Title: ZNF526 (Zinc finger protein 526), Homo sapiens

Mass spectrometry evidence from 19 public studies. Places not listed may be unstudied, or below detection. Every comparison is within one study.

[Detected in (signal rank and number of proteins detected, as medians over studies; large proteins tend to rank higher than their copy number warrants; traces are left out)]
mesenchymal stem cells; rank 3700 of 7500 (1 study)
D283 Med cells; rank 4700 of 9600 (1 study)
IMR-90 cells; rank 4400 of 7500 (1 study)
K562 cells; rank 4100 of 6100 (2 studies, 2500 to 5700)
RC-K8 cells; rank 5200 of 7800 (1 study)
induced pluripotent stem cells; rank 5300 of 8000 (2 studies, 5300 to 5400)
JJN-3 cells; rank 5700 of 8400 (1 study)
SK-MEL-28 cells; rank 7000 of 11000 (1 study)
Merkel cell carcinoma xenograft tumor (Homo sapiens with Mus musculus); rank 7000 of 11000 (1 study)
LS180 cells; rank 7300 of 11000 (1 study)
1321N1 cells; rank 7500 of 11000 (1 study)
HCT116 cells; rank 7600 of 11000 (1 study)

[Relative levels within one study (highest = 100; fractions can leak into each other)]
BT-20 cells 100, HCC1143 cells 88, CAL-51 cells 81, MCF7 cells 67, down to MDA-MB-157 cells 38

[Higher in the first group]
cultured human cells (FamC set) | Torin vs DMSO | 1.4x (n=4)

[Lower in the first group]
FACS-sorted erythroid cells from in vitro differentiation of human CD34+ hematopoietic stem and progenitor cells | orthochromatic stage vs polychromatophilic stage | 3.1x (n=4)
human hiPSC-derived Ngn2-induced neurons vs human hiPSCs | Ngn2-induced neurons (18 days) vs hiPSCs | 8.8x (n=2)
human KOLF2.1J iPSCs differentiated into neurons in culture | day 10 of neuronal differentiation vs undifferentiated iPSCs | 2.4x (n=5)
human KOLF2.1J iPSCs differentiated into neurons in culture | day 14 of neuronal differentiation vs undifferentiated iPSCs | 4.9x (n=5)
human KOLF2.1J iPSCs differentiated into neurons in culture | day 21 of neuronal differentiation vs undifferentiated iPSCs | 3.2x (n=5)
human VCaP prostate cancer cells after 2 days in hormone-deprived medium | 1 nM R1881 for 28 h vs DMSO | 1.8x (n=3)

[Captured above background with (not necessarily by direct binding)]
anti-FLAG pull-downs from human HEK293T cells | FLAG-SCRIB pull-down vs control pull-down | 7.4x (n=9)
His6-tagged bait pull-downs on m-IMAC columns from human MCF-7 cell lysate | His6-Max pull-down vs His6-GFP control pull-down | 3.1x (n=3, technical repeats)

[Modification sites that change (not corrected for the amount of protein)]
S187 phosphorylation (Q8TF50): human cardiac myocytes (HCM) in culture | 10% serum (10 min) vs untreated | 1.8x lower (n=4)
S190 phosphorylation (Q8TF50): human HaCaT cells | 10% serum (10 min) vs untreated | 24x lower (n=4)
S190 phosphorylation (Q8TF50): human ML-1 cells | 10% serum (10 min) vs untreated | 18x higher (n=4)